MBD1 Methyl-CpG binding domain protein 1 in Chlorocebus sabaeus

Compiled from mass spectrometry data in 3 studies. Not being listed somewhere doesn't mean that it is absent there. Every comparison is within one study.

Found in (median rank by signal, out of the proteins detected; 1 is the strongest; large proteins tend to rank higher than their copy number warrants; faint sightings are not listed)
• Vero E6 cells (Chlorocebus sabaeus with Severe acute respiratory syndrome coronavirus 2) | #2100 of 5200 (2 studies)
• Vero E6 cells | #2400 of 5100 (2 studies, 2200 to 2600)
• COS-7 cells | #3300 of 7900 (1 study)